Title: Chlamydomonas reinhardtii PETs, Polyprotein of EF-Ts, chloroplastic

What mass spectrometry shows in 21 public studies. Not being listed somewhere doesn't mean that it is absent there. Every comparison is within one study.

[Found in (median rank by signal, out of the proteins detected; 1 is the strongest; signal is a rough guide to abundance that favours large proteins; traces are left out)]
  cultured cells | #170 of 2600 (17 studies, middle half 120 to 320)

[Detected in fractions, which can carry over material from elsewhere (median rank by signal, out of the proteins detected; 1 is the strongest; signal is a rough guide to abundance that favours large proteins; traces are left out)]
  cultured cells, membranes | #69 of 1800 (1 study)
  cultured cells, thylakoids | #180 of 2200 (1 study)

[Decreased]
  very low CO2 (24 h) vs high CO2, in wild type, in Chlamydomonas reinhardtii CC-4349 cells grown photoautotrophically: 1.7x (n=6)

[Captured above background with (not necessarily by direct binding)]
  HA-tagged uS3 pull-down (chloramphenicol) vs wild-type untagged control pull-down, in anti-HA pull-downs from Chlamydomonas reinhardtii cells: 11x (n=3)
  uL5c-HA pull-down vs untagged control, both at 25 °C, in anti-HA pull-downs of plastid ribosomes (uL5c-HA) from Chlamydomonas reinhardtii CC-1690 cells vs anti-HA pull-downs from Chlamydomonas reinhardtii CC-1690 cells without HA-tagged protein: 9.6x (n=3)
  uL5c-HA pull-down vs untagged control, both after 15 min at 40 °C, in anti-HA pull-downs of plastid ribosomes (uL5c-HA) from Chlamydomonas reinhardtii CC-1690 cells vs anti-HA pull-downs from Chlamydomonas reinhardtii CC-1690 cells without HA-tagged protein: 9.3x (n=3)
  uL5c-HA pull-down vs untagged control, both after 180 min at 40 °C, in anti-HA pull-downs of plastid ribosomes (uL5c-HA) from Chlamydomonas reinhardtii CC-1690 cells vs anti-HA pull-downs from Chlamydomonas reinhardtii CC-1690 cells without HA-tagged protein: 36x (n=3)